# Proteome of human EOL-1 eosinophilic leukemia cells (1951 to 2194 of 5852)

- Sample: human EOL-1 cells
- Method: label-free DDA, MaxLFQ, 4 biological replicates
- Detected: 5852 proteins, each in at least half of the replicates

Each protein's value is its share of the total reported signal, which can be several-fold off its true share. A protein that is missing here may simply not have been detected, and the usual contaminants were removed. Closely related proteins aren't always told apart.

- NELFCD – Negative elongation factor C/D: 69 ppm
- FKBP15 – FK506-binding protein 15: 69 ppm
- THOC5 – THO complex subunit 5: 69 ppm
- MRPS5 – Small ribosomal subunit protein uS5m: 69 ppm
- ALDH6A1 – Methylmalonate-semialdehyde/malonate-semialdehyde dehydrogenase [acylating], mitochondrial: 69 ppm
- HDHD2 – Haloacid dehalogenase-like hydrolase domain-containing protein 2: 69 ppm
- ARHGAP15 – Rho GTPase-activating protein 15: 69 ppm
- HDHD5 – Haloacid dehalogenase-like hydrolase domain-containing 5: 69 ppm
- DENR – Density-regulated protein: 69 ppm
- SNX27 – Sorting nexin-27: 68 ppm
- RRP9 – U3 small nucleolar RNA-interacting protein 2: 68 ppm
- HACD3 – Very-long-chain (3R)-3-hydroxyacyl-CoA dehydratase 3: 68 ppm
- YARS2 – Tyrosine--tRNA ligase, mitochondrial: 68 ppm
- ROCK2 – Rho-associated protein kinase 2: 68 ppm
- GOLPH3 – Golgi phosphoprotein 3: 68 ppm
- RPAP3 – RNA polymerase II-associated protein 3: 68 ppm
- GOT1 – Aspartate aminotransferase, cytoplasmic: 68 ppm
- FTH1 – Ferritin heavy chain: 68 ppm
- RSU1 – Ras suppressor protein 1: 68 ppm
- PTRHD1 – Putative peptidyl-tRNA hydrolase PTRHD1: 68 ppm
- CTSA – Lysosomal protective protein: 68 ppm
- ZC3H4 – Zinc finger CCCH domain-containing protein 4: 68 ppm
- PGM3 – Phosphoacetylglucosamine mutase: 68 ppm
- MPHOSPH10 – U3 small nucleolar ribonucleoprotein protein MPP10: 68 ppm
- RPRD1B – Regulation of nuclear pre-mRNA domain-containing protein 1B: 68 ppm
- PUM1 – Pumilio homolog 1: 68 ppm
- RAB35 – Ras-related protein Rab-35: 68 ppm
- PDHX – Pyruvate dehydrogenase protein X component, mitochondrial: 68 ppm
- EPHX1 – Epoxide hydrolase 1: 68 ppm
- MAN1A1 – Mannosyl-oligosaccharide 1,2-alpha-mannosidase IA: 68 ppm
- CD180 – CD180 antigen: 68 ppm
- DHX36 – ATP-dependent DNA/RNA helicase DHX36: 68 ppm
- SPEN – Msx2-interacting protein: 68 ppm
- ZEB2 – Zinc finger E-box-binding homeobox 2: 67 ppm
- CTSS – Cathepsin S: 67 ppm
- RBM6 – RNA-binding protein 6: 67 ppm
- MAP2K1 – Dual specificity mitogen-activated protein kinase kinase 1: 67 ppm
- IST1 – IST1 homolog: 67 ppm
- NUBP2 – Cytosolic Fe-S cluster assembly factor NUBP2: 67 ppm
- EPS15 – Epidermal growth factor receptor substrate 15: 67 ppm
- CCDC12 – Coiled-coil domain-containing protein 12: 67 ppm
- EXOC5 – Exocyst complex component 5: 67 ppm
- PPP1CB – Serine/threonine-protein phosphatase PP1-beta catalytic subunit: 67 ppm
- MTX2 – Metaxin-2: 67 ppm
- ABCD3 – ATP-binding cassette sub-family D member 3: 67 ppm
- NUP188 – Nucleoporin NUP188: 67 ppm
- ACAA1 – 3-ketoacyl-CoA thiolase, peroxisomal: 67 ppm
- WASHC4 – WASH complex subunit 4: 67 ppm
- PRP4K – Serine/threonine-protein kinase PRP4 homolog: 67 ppm
- APBB1IP – Amyloid beta A4 precursor protein-binding family B member 1-interacting protein: 67 ppm
- IKBKB – Inhibitor of nuclear factor kappa-B kinase subunit beta: 67 ppm
- TSFM – Elongation factor Ts, mitochondrial: 67 ppm
- MRPL38 – Large ribosomal subunit protein mL38: 67 ppm
- TNS3 – Tensin-3: 67 ppm
- DDX54 – ATP-dependent RNA helicase DDX54: 67 ppm
- EBP – 3-beta-hydroxysteroid-Delta(8),Delta(7)-isomerase: 67 ppm
- RNF114 – E3 ubiquitin-protein ligase RNF114: 66 ppm
- THOC1 – THO complex subunit 1: 66 ppm
- TRMT1 – tRNA (guanine(26)-N(2))-dimethyltransferase: 66 ppm
- UBR7 – Putative E3 ubiquitin-protein ligase UBR7: 66 ppm
- PPIG – Peptidyl-prolyl cis-trans isomerase G: 66 ppm
- MRPL39 – Large ribosomal subunit protein mL39: 66 ppm
- DDI2 – Protein DDI1 homolog 2: 66 ppm
- OSGEP – tRNA N6-adenosine threonylcarbamoyltransferase: 66 ppm
- LTN1 – E3 ubiquitin-protein ligase listerin: 66 ppm
- KIFC1 – Kinesin-like protein KIFC1: 66 ppm
- PRIM2 – DNA primase large subunit: 66 ppm
- FAF2 – FAS-associated factor 2: 66 ppm
- PPIE – Peptidyl-prolyl cis-trans isomerase E: 66 ppm
- TAP1 – Antigen peptide transporter 1: 66 ppm
- NDUFAF2 – NADH dehydrogenase [ubiquinone] 1 alpha subcomplex assembly factor 2: 66 ppm
- PIK3R4 – Phosphoinositide 3-kinase regulatory subunit 4: 65 ppm
- PSTPIP2 – Proline-serine-threonine phosphatase-interacting protein 2: 65 ppm
- FDXR – NADPH:adrenodoxin oxidoreductase, mitochondrial: 65 ppm
- MTA1 – Metastasis-associated protein MTA1: 65 ppm
- PWP1 – Periodic tryptophan protein 1 homolog: 65 ppm
- ABI1 – Abl interactor 1: 65 ppm
- UTP15 – U3 small nucleolar RNA-associated protein 15 homolog: 65 ppm
- CWC22 – Pre-mRNA-splicing factor CWC22 homolog: 65 ppm
- MCU – Calcium uniporter protein, mitochondrial: 65 ppm
- ARID3A – AT-rich interactive domain-containing protein 3A: 65 ppm
- LEMD2 – LEM domain-containing protein 2: 65 ppm
- LIMS1 – LIM and senescent cell antigen-like-containing domain protein 1: 65 ppm
- DENND3 – DENN domain-containing protein 3: 65 ppm
- ACO1 – Cytoplasmic aconitate hydratase: 65 ppm
- YME1L1 – ATP-dependent zinc metalloprotease YME1L1: 65 ppm
- PGRMC2 – Membrane-associated progesterone receptor component 2: 65 ppm
- ADGRE5 – Adhesion G protein-coupled receptor E5: 64 ppm
- NFS1 – Cysteine desulfurase: 64 ppm
- CPPED1 – Serine/threonine-protein phosphatase CPPED1: 64 ppm
- VPS4A – Vacuolar protein sorting-associated protein 4A: 64 ppm
- TMA16 – Translation machinery-associated protein 16: 64 ppm
- SKIC3 – Superkiller complex protein 3: 64 ppm
- POLR2E – DNA-directed RNA polymerases I, II, and III subunit RPABC1: 64 ppm
- DSC2 – Desmocollin-2: 64 ppm
- BIRC6 – Dual E2 ubiquitin-conjugating enzyme/E3 ubiquitin-protein ligase BIRC6: 64 ppm
- AP3S1 – AP-3 complex subunit sigma-1: 64 ppm
- SCPEP1 – Retinoid-inducible serine carboxypeptidase: 64 ppm
- PNPO – Pyridoxine-5'-phosphate oxidase: 64 ppm
- CCDC6 – Coiled-coil domain-containing protein 6: 64 ppm
- NDUFB9 – NADH dehydrogenase [ubiquinone] 1 beta subcomplex subunit 9: 64 ppm
- SYNE3 – Nesprin-3: 64 ppm
- GAA – Lysosomal alpha-glucosidase: 64 ppm
- TMED7/TICAM2 – Transmembrane emp24 domain-containing protein 7: 63 ppm
- COPS6 – COP9 signalosome complex subunit 6: 63 ppm
- MRPS9 – Small ribosomal subunit protein uS9m: 63 ppm
- BPNT1 – 3'(2'),5'-bisphosphate nucleotidase 1: 63 ppm
- SLC25A13 – Electrogenic aspartate/glutamate antiporter SLC25A13, mitochondrial: 63 ppm
- GMDS – GDP-mannose 4,6 dehydratase: 63 ppm
- HOOK3 – Protein Hook homolog 3: 63 ppm
- INTS1 – Integrator complex subunit 1: 63 ppm
- NBN – Nibrin: 63 ppm
- HPCAL1 – Hippocalcin-like protein 1: 63 ppm
- FAM114A2 – Protein FAM114A2: 63 ppm
- NUFIP2 – FMR1-interacting protein NUFIP2: 63 ppm
- CWF19L1 – CWF19-like protein 1: 63 ppm
- RAB21 – Ras-related protein Rab-21: 63 ppm
- CDK5RAP3 – CDK5 regulatory subunit-associated protein 3: 63 ppm
- AAMP – Angio-associated migratory cell protein: 63 ppm
- WDFY4 – WD repeat- and FYVE domain-containing protein 4: 63 ppm
- EIF2B2 – Translation initiation factor eIF2B subunit beta: 63 ppm
- TOMM34 – Mitochondrial import receptor subunit TOM34: 63 ppm
- NDUFC2/NDUFC2-KCTD14 – NADH dehydrogenase [ubiquinone] 1 subunit C2: 63 ppm
- ADAM10 – Disintegrin and metalloproteinase domain-containing protein 10: 63 ppm
- CHCHD2/CHCHD2P9 – Coiled-coil-helix-coiled-coil-helix domain-containing protein 2: 63 ppm
- PLA2G4A – Cytosolic phospholipase A2: 63 ppm
- BASP1 – Brain acid soluble protein 1: 63 ppm
- MRPL11 – Large ribosomal subunit protein uL11m: 63 ppm
- CUL4B – Cullin-4B: 63 ppm
- SEPTIN11 – Septin-11: 63 ppm
- TP53BP1 – TP53-binding protein 1: 62 ppm
- PPIH – Peptidyl-prolyl cis-trans isomerase H: 62 ppm
- AGO2 – Protein argonaute-2: 62 ppm
- PRPSAP2 – Phosphoribosyl pyrophosphate synthase-associated protein 2: 62 ppm
- ATAD1 – Outer mitochondrial transmembrane helix translocase: 62 ppm
- MTOR – Serine/threonine-protein kinase mTOR: 62 ppm
- PDIA5 – Protein disulfide-isomerase A5: 62 ppm
- MRPL19 – Large ribosomal subunit protein bL19m: 62 ppm
- CYCS – Cytochrome c: 62 ppm
- PRCP – Lysosomal Pro-X carboxypeptidase: 62 ppm
- NXF1 – Nuclear RNA export factor 1: 62 ppm
- ASAH1 – Acid ceramidase: 62 ppm
- MAP7D1 – MAP7 domain-containing protein 1: 62 ppm
- CSNK1A1/CSNK1A1L – Casein kinase I isoform alpha: 62 ppm
- YKT6 – Synaptobrevin homolog YKT6: 62 ppm
- PPP4R2 – Serine/threonine-protein phosphatase 4 regulatory subunit 2: 62 ppm
- PGRMC1 – Membrane-associated progesterone receptor component 1: 62 ppm
- DAD1 – Dolichyl-diphosphooligosaccharide--protein glycosyltransferase subunit DAD1: 62 ppm
- CNOT9 – CCR4-NOT transcription complex subunit 9: 62 ppm
- PDXDC1 – Pyridoxal-dependent decarboxylase domain-containing protein 1: 62 ppm
- MEPCE – 7SK snRNA methylphosphate capping enzyme: 62 ppm
- KIF15 – Kinesin-like protein KIF15: 62 ppm
- EIF4G3 – Eukaryotic translation initiation factor 4 gamma 3: 62 ppm
- MRPL15 – Large ribosomal subunit protein uL15m: 62 ppm
- EIF2B4 – Translation initiation factor eIF2B subunit delta: 62 ppm
- RBM22 – Pre-mRNA-splicing factor RBM22: 62 ppm
- AMPD2 – AMP deaminase 2: 62 ppm
- TUBGCP3 – Gamma-tubulin complex component 3: 61 ppm
- PSME4 – Proteasome activator complex subunit 4: 61 ppm
- CASP2 – Caspase-2: 61 ppm
- LSM7 – U6 snRNA-associated Sm-like protein LSm7: 61 ppm
- BRI3BP – BRI3-binding protein: 61 ppm
- CLPP – ATP-dependent Clp protease proteolytic subunit, mitochondrial: 61 ppm
- VIRMA – Protein virilizer homolog: 61 ppm
- STIM1 – Stromal interaction molecule 1: 61 ppm
- SEC24D – Protein transport protein Sec24D: 61 ppm
- KIF4A – Chromosome-associated kinesin KIF4A: 61 ppm
- PML – Protein PML: 61 ppm
- TNPO2 – Transportin-2: 61 ppm
- AKAP8 – A-kinase anchor protein 8: 61 ppm
- CTCF – Transcriptional repressor CTCF: 61 ppm
- DSTN – Destrin: 61 ppm
- KIF2C – Kinesin-like protein KIF2C: 61 ppm
- S100A9 – Protein S100-A9: 61 ppm
- EML4 – Echinoderm microtubule-associated protein-like 4: 61 ppm
- USP47 – Ubiquitin carboxyl-terminal hydrolase 47: 61 ppm
- RDX – Radixin: 61 ppm
- GBA1 – Lysosomal acid glucosylceramidase: 61 ppm
- LRCH4 – Leucine-rich repeat and calponin homology domain-containing protein 4: 61 ppm
- TP53RK – EKC/KEOPS complex subunit TP53RK: 61 ppm
- EXOSC4 – Exosome complex component RRP41: 61 ppm
- PIP4K2A – Phosphatidylinositol 5-phosphate 4-kinase type-2 alpha: 61 ppm
- LTV1 – Protein LTV1 homolog: 61 ppm
- DOCK11 – Dedicator of cytokinesis protein 11: 61 ppm
- C8orf82 – UPF0598 protein C8orf82: 60 ppm
- NCF4 – Neutrophil cytosol factor 4: 60 ppm
- AHCYL1 – S-adenosylhomocysteine hydrolase-like protein 1: 60 ppm
- PGP – Glycerol-3-phosphate phosphatase: 60 ppm
- RCN2 – Reticulocalbin-2: 60 ppm
- XPO4 – Exportin-4: 60 ppm
- TRIP12 – E3 ubiquitin-protein ligase TRIP12: 60 ppm
- MIPEP – Mitochondrial intermediate peptidase: 60 ppm
- RAB18 – Ras-related protein Rab-18: 60 ppm
- WRN – Bifunctional 3'-5' exonuclease/ATP-dependent helicase WRN: 60 ppm
- EXOC2 – Exocyst complex component 2: 60 ppm
- POLRMT – DNA-directed RNA polymerase, mitochondrial: 60 ppm
- SCO1 – Protein SCO1 homolog, mitochondrial: 60 ppm
- QDPR – Dihydropteridine reductase: 60 ppm
- SMAP – Small acidic protein: 60 ppm
- UTP6 – U3 small nucleolar RNA-associated protein 6 homolog: 60 ppm
- ETV6 – Transcription factor ETV6: 60 ppm
- E9PSI1 – Transmembrane 9 superfamily member: 60 ppm
- PDCL3 – Phosducin-like protein 3: 60 ppm
- FUCA1 – Tissue alpha-L-fucosidase: 60 ppm
- IKBKG – NF-kappa-B essential modulator: 60 ppm
- TMEM214 – Transmembrane protein 214: 60 ppm
- PPP1R18 – Phostensin: 60 ppm
- TMEM205 – Transmembrane protein 205: 60 ppm
- RHOT2 – Mitochondrial Rho GTPase 2: 60 ppm
- MFAP1 – Microfibrillar-associated protein 1: 60 ppm
- UBA5 – Ubiquitin-like modifier-activating enzyme 5: 60 ppm
- PBK – Lymphokine-activated killer T-cell-originated protein kinase: 60 ppm
- PBDC1 – Protein PBDC1: 60 ppm
- PRG2 – Bone marrow proteoglycan: 59 ppm
- BROX – BRO1 domain-containing protein BROX: 59 ppm
- EDC3 – Enhancer of mRNA-decapping protein 3: 59 ppm
- ZCCHC8 – Zinc finger CCHC domain-containing protein 8: 59 ppm
- FAM50A – Protein FAM50A: 59 ppm
- NDUFS5 – NADH dehydrogenase [ubiquinone] iron-sulfur protein 5: 59 ppm
- ABCF3 – ATP-binding cassette sub-family F member 3: 59 ppm
- TYMP – Thymidine phosphorylase: 59 ppm
- PPIF – Peptidyl-prolyl cis-trans isomerase F, mitochondrial: 59 ppm
- PCK2 – Phosphoenolpyruvate carboxykinase [GTP], mitochondrial: 59 ppm
- TST – Thiosulfate sulfurtransferase: 59 ppm
- RPRD2 – Regulation of nuclear pre-mRNA domain-containing protein 2: 59 ppm
- IRAG2 – Inositol 1,4,5-triphosphate receptor associated 2: 59 ppm
- FBXO6 – F-box only protein 6: 59 ppm
- RBM12B – RNA-binding protein 12B: 59 ppm
- OTUD6B – Deubiquitinase OTUD6B: 59 ppm
- JPT2 – Jupiter microtubule associated homolog 2: 59 ppm
- UQCR10 – Cytochrome b-c1 complex subunit 9: 59 ppm
- NBEAL2 – Neurobeachin-like protein 2: 59 ppm
- ADISSP – Adipose-secreted signaling protein: 59 ppm
- GTF2F1 – General transcription factor IIF subunit 1: 59 ppm
- PSMB9 – Proteasome subunit beta type-9: 59 ppm
- MRPL9 – Large ribosomal subunit protein bL9m: 58 ppm
- CPT2 – Carnitine O-palmitoyltransferase 2, mitochondrial: 58 ppm
- CLEC11A – C-type lectin domain family 11 member A: 58 ppm
- ACOX1 – Peroxisomal acyl-coenzyme A oxidase 1: 58 ppm
- TRA2A – Transformer-2 protein homolog alpha: 58 ppm
- CARS2 – Probable cysteine--tRNA ligase, mitochondrial: 58 ppm
- ANXA1 – Annexin A1: 58 ppm
- DRAP1 – Dr1-associated corepressor: 58 ppm
- GPD1L – Glycerol-3-phosphate dehydrogenase 1-like protein: 58 ppm